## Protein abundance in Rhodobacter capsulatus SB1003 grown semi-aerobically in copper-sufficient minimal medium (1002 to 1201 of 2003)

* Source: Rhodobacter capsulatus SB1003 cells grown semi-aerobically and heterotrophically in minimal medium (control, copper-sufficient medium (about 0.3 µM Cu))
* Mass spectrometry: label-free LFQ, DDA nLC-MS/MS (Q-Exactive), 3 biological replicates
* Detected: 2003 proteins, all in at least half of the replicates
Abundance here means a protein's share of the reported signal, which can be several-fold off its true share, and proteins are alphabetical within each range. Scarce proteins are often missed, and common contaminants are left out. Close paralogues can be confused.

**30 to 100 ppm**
* abgB (D5ARI5_RHOCB Aminobenzoyl-glutamate utilization protein B) [D5ARI5]
* acpP1 (D5ATY4_RHOCB Acyl carrier protein) [D5ATY4]
* acrB (D5ANM7_RHOCB Acriflavine resistance protein B) [D5ANM7]
* actP1 (D5AU53_RHOCB Cation/acetate symporter ActP-1) [D5AU53]
* amaB (D5AMI0_RHOCB N-carbamoyl-L-amino acid amidohydrolase) [D5AMI0]
* araB (D5ALN8_RHOCB Ribulokinase) [D5ALN8]
* aroE (D5AKJ1_RHOCB Shikimate dehydrogenase (NADP(+))) [D5AKJ1]
* atoB1 (D5AQD0_RHOCB Acetyl-CoA acetyltransferase-1) [D5AQD0]
* atoB3 (D5AST2_RHOCB Acetyl-CoA acetyltransferase-3) [D5AST2]
* cat (D5AV66_RHOCB Chloramphenicol acetyltransferase) [D5AV66]
* ccl1 (Cytochrome c-type biogenesis protein ccl1) [Q00500]
* cdd (D5AMS0_RHOCB Cytidine deaminase) [D5AMS0]
* cmk (D5ARL0_RHOCB Cytidylate kinase) [D5ARL0]
* cobC (D5AV15_RHOCB Threonine-phosphate decarboxylase) [D5AV15]
* copA2 (D5ARR7_RHOCB Copper-transporting P-type ATPase-2) [D5ARR7]
* corC (D5ARK5_RHOCB Magnesium and cobalt efflux protein CorC) [D5ARK5]
* cscK (D5AMG7_RHOCB Fructokinase) [D5AMG7]
* cysE1 (D5AU06_RHOCB Serine O-acetyltransferase-1) [D5AU06]
* dcd (D5AUM0_RHOCB Deoxycytidine triphosphate deaminase) [D5AUM0]
* def (D5ASN0_RHOCB Peptide deformylase) [D5ASN0]
* deoA (D5AMS1_RHOCB Thymidine phosphorylase) [D5AMS1]
* deoC (D5ANF6_RHOCB Deoxyribose-phosphate aldolase) [D5ANF6]
* dnaX (D5ANY1_RHOCB DNA polymerase III, gamma/tau subunit) [D5ANY1]
* dppD (D5AQ27_RHOCB Dipeptide ABC transporter, ATP-binding protein DppD) [D5AQ27]
* dppF (D5AQ28_RHOCB Dipeptide ABC transporter, ATP-binding protein DppF) [D5AQ28]
* edd (D5ALT0_RHOCB Phosphogluconate dehydratase) [D5ALT0]
* fadB1 (Probable enoyl-CoA hydratase) [P24162]
* fghA (D5AQ48_RHOCB S-formylglutathione hydrolase) [D5AQ48]
* flgD (D5ATE2_RHOCB Flagellar hook capping protein) [D5ATE2]
* flgI (D5AKD3_RHOCB Flagellar P-ring protein) [D5AKD3]
* fliL1 (D5ASW6_RHOCB Flagellar basal body-associated protein FliL-1) [D5ASW6]
* fliN (D5ASW3_RHOCB Flagellar motor switch protein FliN) [D5ASW3]
* folB (D5ARU6_RHOCB Dihydroneopterin aldolase) [D5ARU6]
* folC (D5ALE4_RHOCB Folylpolyglutamate synthase/dihydrofolate synthase) [D5ALE4]
* glnA5 (D5AP04_RHOCB Glutamine synthetase-5) [D5AP04]
* gloB (D5APY4_RHOCB Hydroxyacylglutathione hydrolase) [D5APY4]
* glpD (D5ARC2_RHOCB Glycerol-3-phosphate dehydrogenase) [D5ARC2]
* grxC (D5ALA7_RHOCB Glutaredoxin) [D5ALA7]
* hemK (D5ANC7_RHOCB Release factor glutamine methyltransferase) [D5ANC7]
* hemS (D5ASX1_RHOCB Hemin transport protein HmuS) [D5ASX1]
* hisE (Phosphoribosyl-ATP pyrophosphatase) [O30723]
* hpt (Hypoxanthine-guanine phosphoribosyltransferase) [P37171]
* hrcA (D5ASX6_RHOCB Heat-inducible transcription repressor HrcA) [D5ASX6]
* hsdM1 (D5AQR1_RHOCB Type I restriction-modification system RcaSBIP, M subunit) [D5AQR1]
* hsdR3 (D5AUN3_RHOCB Type I restriction-modification system RcaSBIV, R subunit) [D5AUN3]
* hupG (D5APG5_RHOCB Hydrogenase expression/formation protein) [D5APG5]
* kdsA (D5APN5_RHOCB 2-dehydro-3-deoxyphosphooctonate aldolase) [D5APN5]
* kdsD (D5AKN7_RHOCB Arabinose 5-phosphate isomerase) [D5AKN7]
* livF1 (D5AUG0_RHOCB Branched-chain amino acid ABC transporter, ATP-binding protein LivF-1) [D5AUG0]
* lolE (D5AMB0_RHOCB Lipoprotein-releasing system transmembrane protein LolE) [D5AMB0]
* lpxA (D5ATU1_RHOCB Acyl-[acyl-carrier-protein]--UDP-N-acetylglucosamine O-acyltransferase) [D5ATU1]
* menC (D5ANN9_RHOCB O-succinylbenzoic acid synthetase) [D5ANN9]
* metA (D5AUM8_RHOCB Homoserine O-succinyltransferase) [D5AUM8]
* metF (D5AMW6_RHOCB Methylenetetrahydrofolate reductase) [D5AMW6]
* mipZ (D5AM55_RHOCB Chromosome partitioning protein MipZ) [D5AM55]
* modD (D5ANH6_RHOCB Molybdenum utilization protein ModD) [D5ANH6]
* mopB (D5ANH1_RHOCB Molybdenum transport operon repressor MopB) [D5ANH1]
* murB (D5AQ00_RHOCB UDP-N-acetylenolpyruvoylglucosamine reductase) [D5AQ00]
* murG (D5APZ7_RHOCB UDP-N-acetylglucosamine--N-acetylmuramyl-(pentapeptide) pyrophosphoryl-undecaprenol N-acetylglucosamine transferase) [D5APZ7]
* mutS (D5ASX8_RHOCB DNA mismatch repair protein MutS) [D5ASX8]
* nadC (D5AKJ6_RHOCB Nicotinate-nucleotide diphosphorylase (Carboxylating)) [D5AKJ6]
* nadE (D5AT05_RHOCB NAD(+) synthase (Glutamine-hydrolyzing)) [D5AT05]
* nahG (D5ALU9_RHOCB Salicylate hydroxylase) [D5ALU9]
* nosR (D5AVJ7_RHOCB Nitrous-oxide reductase expression regulator NosR) [D5AVJ7]
* ntaB (D5AUZ1_RHOCB Nitrilotriacetate monooxygenase, component B) [D5AUZ1]
* nuoH (D5ATI5_RHOCB NADH-quinone oxidoreductase subunit H) [D5ATI5]
* panB (D5AMQ4_RHOCB 3-methyl-2-oxobutanoate hydroxymethyltransferase) [D5AMQ4]
* petP (HTH-type transcriptional regulator PetP) [P31078]
* pip1 (D5ALC0_RHOCB Proline iminopeptidase) [D5ALC0]
* potB1 (D5ASB1_RHOCB Polyamine ABC transporter, permease protein PotB-1) [D5ASB1]
* ppiB (D5AU16_RHOCB Peptidyl-prolyl cis-trans isomerase) [D5AU16]
* prfA (D5ANC6_RHOCB Peptide chain release factor 1) [D5ANC6]
* prmA (D5ARD1_RHOCB Ribosomal protein L11 methyltransferase) [D5ARD1]
* proX2 (D5AVM3_RHOCB Glycine betaine/L-proline ABC transporter, substrate-binding protein ProX-2) [D5AVM3]
* queA (D5ATK9_RHOCB S-adenosylmethionine:tRNA ribosyltransferase-isomerase) [D5ATK9]
* RCAP_rcc00037 (D5AKG0_RHOCB DNA helicase) [D5AKG0]
* RCAP_rcc00066 (D5AKI9_RHOCB UPF0093 family protein, transmembrane) [D5AKI9]
* RCAP_rcc00116 (D5AKN9_RHOCB OstA family protein) [D5AKN9]
* RCAP_rcc00117 (D5AKP0_RHOCB ABC transporter, ATP-binding protein) [D5AKP0]
* RCAP_rcc00142 (DUF6473 domain-containing protein) [D5AKR5]
* RCAP_rcc00145 (D5AL54_RHOCB Oxidoreductase, short-chain dehydrogenase/reductase family) [D5AL54]
* RCAP_rcc00159 (Uncharacterized protein) [D5AL68]
* RCAP_rcc00190 (D5AL99_RHOCB ABC transporter, ATP-binding/permease protein) [D5AL99]
* RCAP_rcc00334 (D5AM29_RHOCB ATP12 chaperone protein family) [D5AM29]
* RCAP_rcc00371 (D5AM66_RHOCB Transcriptional regulator, LysR family) [D5AM66]
* RCAP_rcc00372 (D5AM67_RHOCB Membrane protein, putative) [D5AM67]
* RCAP_rcc00404 (D5AM99_RHOCB Threonylcarbamoyl-AMP synthase) [D5AM99]
* RCAP_rcc00448 (D5AMS4_RHOCB Sporulation domain protein) [D5AMS4]
* RCAP_rcc00453 (D5AMS9_RHOCB Amino acid ABC transporter, periplasmic amino acid-binding protein) [D5AMS9]
* RCAP_rcc00473 (D5AMU9_RHOCB Transcriptional regulator, MerR family) [D5AMU9]
* RCAP_rcc00502 (D5AMX8_RHOCB Type II and III secretion system protein) [D5AMX8]
* RCAP_rcc00503 (D5AMX9_RHOCB OmpA/MotB domain protein) [D5AMX9]
* RCAP_rcc00509 (D5AMY5_RHOCB TPR repeat domain protein) [D5AMY5]
* RCAP_rcc00515 (Uncharacterized protein) [D5AMZ1]
* RCAP_rcc00642 (D5ANQ3_RHOCB Peptidoglycan binding domain protein) [D5ANQ3]
* RCAP_rcc00698 (Regulator of SigK) [D5AP91]
* RCAP_rcc00754 (D5APE7_RHOCB Lipoprotein, putative) [D5APE7]
* RCAP_rcc00789 (D5API2_RHOCB Monosacharide ABC transporter, ATP-binding protein) [D5API2]
* RCAP_rcc00808 (AAA+ family ATPase) [D5APK1]
* RCAP_rcc00813 (Uncharacterized protein) [D5APK6]
* RCAP_rcc00837 (DUF4177 domain-containing protein) [D5AQ15]
* RCAP_rcc00843 (DUF808 domain-containing protein) [D5AQ21]
* RCAP_rcc00860 (D5AQ38_RHOCB Enoyl-CoA hydratase/isomerase family protein) [D5AQ38]
* RCAP_rcc00881 (D5AQ59_RHOCB Metallophosphoesterase family protein) [D5AQ59]
* RCAP_rcc00883 (D5AQ61_RHOCB Lipoprotein, putative) [D5AQ61]
* RCAP_rcc00903 (DUF4157 domain-containing protein) [D5AQ81]
* RCAP_rcc01040 (D5AQZ4_RHOCB Membrane protein, putative) [D5AQZ4]
* RCAP_rcc01047 (D5AR01_RHOCB Iron siderophore/cobalamin ABC transporter, periplasmic iron siderophore/cobalamin-binding protein) [D5AR01]
* RCAP_rcc01081 (D5AR35_RHOCB Glycosyl transferase, group 1) [D5AR35]
* RCAP_rcc01131 (D5ARL8_RHOCB Transcriptional regulator, MarR family) [D5ARL8]
* RCAP_rcc01155 (DUF2147 domain-containing protein) [D5ARP2]
* RCAP_rcc01168 (D5ARQ5_RHOCB Methyltransferase small domain protein) [D5ARQ5]
* RCAP_rcc01239 (D5ASA5_RHOCB Glyoxalase/bleomycin resistance protein/dioxygenase) [D5ASA5]
* RCAP_rcc01271 (Uncharacterized protein) [D5ASD5]
* RCAP_rcc01365 (D5AT04_RHOCB MORN repeat family protein) [D5AT04]
* RCAP_rcc01415 (D5AT53_RHOCB Serine/threonine-protein kinase) [D5AT53]
* RCAP_rcc01461 (D5AT99_RHOCB ATPase, AAA family) [D5AT99]
* RCAP_rcc01506 (D5ATG2_RHOCB Signal transduction histidine kinase) [D5ATG2]
* RCAP_rcc01511 (Lysozyme inhibitor LprI-like N-terminal domain-containing protein) [D5ATG7]
* RCAP_rcc01572 (D5ATM8_RHOCB ABC transporter, ATP-binding protein) [D5ATM8]
* RCAP_rcc01580 (Urease accessory protein UreE C-terminal domain-containing protein) [D5ATN6]
* RCAP_rcc01584 (Class I SAM-dependent methyltransferase) [D5ATP0]
* RCAP_rcc01585 (Glycosyltransferase 61 catalytic domain-containing protein) [D5ATP1]
* RCAP_rcc01588 (D5ATP4_RHOCB GSCFA family protein) [D5ATP4]
* RCAP_rcc01633 (D5ATT9_RHOCB Outer membrane chaperone Skp family protein) [D5ATT9]
* RCAP_rcc01638 (D5ATU4_RHOCB LamB/YcsF family protein) [D5ATU4]
* RCAP_rcc01643 (D5ATU9_RHOCB Transglutaminase-like family protein) [D5ATU9]
* RCAP_rcc01692 (Gene transfer agent family protein) [D5ATZ8]
* RCAP_rcc01779 (D5AU85_RHOCB MazG family protein) [D5AU85]
* RCAP_rcc01812 (D5AUB8_RHOCB Oxidoreductase, DSBA family) [D5AUB8]
* RCAP_rcc01820 (D5AUC6_RHOCB Carbohydrate/purine kinase family protein) [D5AUC6]
* RCAP_rcc01845 (D5AUF1_RHOCB Conserved domain protein) [D5AUF1]
* RCAP_rcc01851 (D5AUF7_RHOCB Transcriptional regulator, AraC family) [D5AUF7]
* RCAP_rcc01867 (Helicase HerA-like C-terminal domain-containing protein) [D5AUH3]
* RCAP_rcc01900 (D5AUK6_RHOCB Hemolysin-type calcium-binding repeat family protein) [D5AUK6]
* RCAP_rcc01908 (DUF177 domain-containing protein) [D5AUL4]
* RCAP_rcc02069 (D5AV31_RHOCB TPR repeat domain protein) [D5AV31]
* RCAP_rcc02325 (D5ALJ4_RHOCB HesB/YadR/YfhF family protein) [D5ALJ4]
* RCAP_rcc02348 (D5ALL7_RHOCB Cold-shock DNA-binding domain protein) [D5ALL7]
* RCAP_rcc02353 (D5ALM2_RHOCB Aminotransferase, class I and II) [D5ALM2]
* RCAP_rcc02356 (Divergent polysaccharide deacetylase family protein) [D5ALM5]
* RCAP_rcc02397 (Uncharacterized protein) [D5ALR6]
* RCAP_rcc02410 (Class I SAM-dependent rRNA methyltransferase) [D5ALS9]
* RCAP_rcc02432 (D5ALV1_RHOCB ATPase, AAA family) [D5ALV1]
* RCAP_rcc02437 (D5ALV6_RHOCB Cytochrome P450 family protein) [D5ALV6]
* RCAP_rcc02465 (TIGR02300 family protein) [D5AMB9]
* RCAP_rcc02479 (D5AMD3_RHOCB Lipoprotein, putative) [D5AMD3]
* RCAP_rcc02493 (D5AME7_RHOCB Transcriptional regulator, Crp/Fnr family) [D5AME7]
* RCAP_rcc02507 (D5AMG1_RHOCB Membrane protein, putative) [D5AMG1]
* RCAP_rcc02512 (Primosomal protein N' (Replication factor Y)-superfamily II helicase) [D5AMG6]
* RCAP_rcc02528 (D5AMI2_RHOCB Dihydropyrimidine dehydrogenase (NADP(+))) [D5AMI2]
* RCAP_rcc02551 (D5AMK5_RHOCB Hydrolase, carbon-nitrogen family) [D5AMK5]
* RCAP_rcc02553 (SnoaL-like domain-containing protein) [D5AMK7]
* RCAP_rcc02557 (D5AML1_RHOCB UPF0262 protein RCAP_rcc02557) [D5AML1]
* RCAP_rcc02560 (DUF2948 family protein) [D5AML4]
* RCAP_rcc02586 (Uncharacterized protein) [D5AN26]
* RCAP_rcc02600 (Uncharacterized protein) [D5AN40]
* RCAP_rcc02658 (D5AN98_RHOCB Lipoprotein, putative) [D5AN98]
* RCAP_rcc02701 (D5ANE1_RHOCB Lipoprotein, putative) [D5ANE1]
* RCAP_rcc02747 (D5ANX1_RHOCB Acriflavin resistance protein family) [D5ANX1]
* RCAP_rcc02790 (D5AP14_RHOCB Transcriptional regulator, CarD family) [D5AP14]
* RCAP_rcc02800 (Circularly permuted ATP-grasp type 2 domain-containing protein) [D5AP24]
* RCAP_rcc02819 (DUF465 domain-containing protein) [D5AP43]
* RCAP_rcc02885 (D5APP5_RHOCB Dimethylglycine dehydrogenase) [D5APP5]
* RCAP_rcc02949 (Uncharacterized protein) [D5APV7]
* RCAP_rcc03042 (D5AQH7_RHOCB Lipoprotein, putative) [D5AQH7]
* RCAP_rcc03045 (Tetratricopeptide repeat protein) [D5AQI0]
* RCAP_rcc03066 (D5AQK1_RHOCB Dyp-type peroxidase family protein) [D5AQK1]
* RCAP_rcc03078 (D5AQL3_RHOCB Polysaccharide biosynthesis/export protein family) [D5AQL3]
* RCAP_rcc03163 (DUF1611 domain-containing protein) [D5AR82]
* RCAP_rcc03166 (D5AR85_RHOCB Phospholipid/glycerol acyltransferase) [D5AR85]
* RCAP_rcc03169 (D5AR88_RHOCB Zinc finger domain protein) [D5AR88]
* RCAP_rcc03189 (D5ARA8_RHOCB Chorismate mutase family protein) [D5ARA8]
* RCAP_rcc03261 (D5ARW3_RHOCB TOBE domain protein) [D5ARW3]
* RCAP_rcc03329 (D5AS31_RHOCB Aminotransferase, class I and II) [D5AS31]
* RCAP_rcc03333 (D5AS35_RHOCB Peptidase, S16 family) [D5AS35]
* RCAP_rcc03426 (D5ASQ9_RHOCB AMP-dependent synthetase and ligase family protein) [D5ASQ9]
* RCAP_rcc03487 (Tetratricopeptide repeat protein) [D5ASX0]
* RCAP_rcc03491 (D5ASX4_RHOCB Non-canonical purine NTP pyrophosphatase) [D5ASX4]
* RCAP_rcp00153 (D5AVS1_RHOCB Sugar isomerase domain protein) [D5AVS1]
* recN (D5AQ07_RHOCB DNA repair protein RecN) [D5AQ07]
* ribA (D5ALH1_RHOCB GTP cyclohydrolase II) [D5ALH1]
* rimO (D5AR61_RHOCB Ribosomal protein S12 methylthiotransferase RimO) [D5AR61]
* rlmN (D5ALF0_RHOCB Dual-specificity RNA methyltransferase RlmN) [D5ALF0]
* rnc (D5AS13_RHOCB Ribonuclease 3) [D5AS13]
* rsbV (D5AS25_RHOCB Anti-sigma factor antagonist) [D5AS25]
* rsbW (D5AS26_RHOCB Anti-sigma regulatory factor) [D5AS26]
* rsmB1 (D5ALW8_RHOCB Ribosomal RNA small subunit methyltransferase B-1) [D5ALW8]
* soxG (D5ALI2_RHOCB Sarcosine oxidase, gamma subunit) [D5ALI2]
* tatB (D5AT97_RHOCB Sec-independent protein translocase protein TatB) [D5AT97]
* tgt (D5ATQ8_RHOCB Queuine tRNA-ribosyltransferase) [D5ATQ8]
* tldD (D5AQN2_RHOCB Protein TldD) [D5AQN2]
* tolQ (D5ARB8_RHOCB TolQ protein) [D5ARB8]
* truB (D5ALX3_RHOCB tRNA pseudouridine synthase B) [D5ALX3]
* tyrA (D5APZ0_RHOCB Prephenate dehydrogenase) [D5APZ0]
* uvrB (D5AT23_RHOCB UvrABC system protein B) [D5AT23]
* uvrD (D5ATC9_RHOCB DNA helicase) [D5ATC9]
* webC (D5APX2_RHOCB UDP-N-acetylglucosamine 2-epimerase) [D5APX2]
* xanB (D5AUP0_RHOCB Mannose-1-phosphate guanylyltransferase/mannose-6-phosphate isomerase) [D5AUP0]
* xylG (D5AKD9_RHOCB Xylose ABC transporter, ATP-binding protein XylG) [D5AKD9]